== Sus scrofa Caldesmon 1 (CALD1) ==

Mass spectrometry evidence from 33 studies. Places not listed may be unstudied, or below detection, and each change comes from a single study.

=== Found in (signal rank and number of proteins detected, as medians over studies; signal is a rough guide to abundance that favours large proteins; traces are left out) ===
  endometrium — rank 110 of 5100 (1 study)
  lung — rank 120 of 4600 (1 study)
  lung lower lobe — rank 110 of 3200 (1 study)
  lung upper lobe — rank 110 of 2900 (1 study)
  artery — rank 96 of 2100 (1 study)
  anterior pituitary cells — rank 220 of 6400 (1 study)
  glomerulus — rank 130 of 1400 (1 study)
  lung — rank 230 of 4200 (2 studies, 160 to 300)
  skeletal muscle — rank 110 of 780 (1 study)
  right atrium — rank 340 of 5200 (1 study)
  left ventricle — rank 360 of 5000 (1 study)
  right ventricle — rank 370 of 5000 (1 study)
  small intestine submucosa — rank 200 of 1300 (1 study)
  left atrium — rank 420 of 5200 (1 study)
  jejunum (Sus scrofa domesticus with Porcine epidemic diarrhea virus) — rank 240 of 1300 (1 study)
  liver — rank 530 of 3700 (2 studies, 470 to 580)
  jejunum — rank 380 of 1300 (1 study)
  kidney — rank 610 of 3300 (1 study)
  airway leukocytes — rank 570 of 2400 (1 study)
  longissimus dorsi muscle — rank 830 of 5100 (1 study)
  blood plasma — rank 400 of 1000 (1 study)
  heart left ventricle — rank 770 of 2400 (2 studies, 580 to 960)
  pancreas — rank 1300 of 6500 (2 studies, 1200 to 1300)
  granulosa cells — rank 1000 of 3700 (2 studies, 240 to 1800)
  duodenum — rank 1100 of 3500 (1 study)
  heart — rank 920 of 2400 (1 study)
  stomach pylorus — rank 1100 of 3000 (1 study)
  cerebral cortex — rank 1400 of 4600 (1 study)
  skeletal muscle — rank 1200 of 3000 (1 study)
  fermented sausage (Sus scrofa with Lactococcus lactis) — rank 930 of 1900 (1 study)
  pancreatic ductal organoids — rank 2000 of 8300 (1 study)
  breast — rank 1100 of 2200 (1 study)
  pituitary gland — rank 1900 of 6400 (1 study)
  cecum — rank 1400 of 3500 (1 study)
  vocal fold — rank 1100 of 1600 (1 study)
  proximal colon — rank 1700 of 3500 (1 study)
  IPEC-J2 cells — rank 1400 of 2000 (1 study)
  distal colon — rank 1800 of 3200 (1 study)
  caudate nucleus — rank 2900 of 5100 (1 study)

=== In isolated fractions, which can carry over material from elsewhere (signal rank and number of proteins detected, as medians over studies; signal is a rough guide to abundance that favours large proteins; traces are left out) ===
  stomach, extracellular matrix — rank 12 of 560 (1 study)
  stomach, decellularized extracellular matrix — rank 23 of 310 (1 study)
  artery, decellularized extracellular matrix — rank 230 of 2400 (1 study)
  small intestine, extracellular matrix — rank 140 of 700 (1 study)
  small intestine, decellularized extracellular matrix — rank 170 of 730 (1 study)
  kidney, cytosol — rank 280 of 1600 (1 study)
  liver, microsomes — rank 450 of 1800 (1 study)

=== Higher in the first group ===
  jejunum of 7-day-old piglets; PEDV infection vs uninfected control: 1.8-fold (n=7)
  skeletal muscle (tibialis cranialis) of 3.5-month-old pigs; Duchenne muscular dystrophy model (DMD exon 52 deletion) vs wild type: 2-fold (n=3)

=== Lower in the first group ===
  longissimus dorsi muscle of large-body Lijiang pigs; 6 months vs 0 months old, large-body Lijiang pigs: 1.6-fold (n=3)
  longissimus dorsi muscle of small-body Lijiang pigs; 6 months vs 0 months old, small-body Lijiang pigs: 1.6-fold (n=3)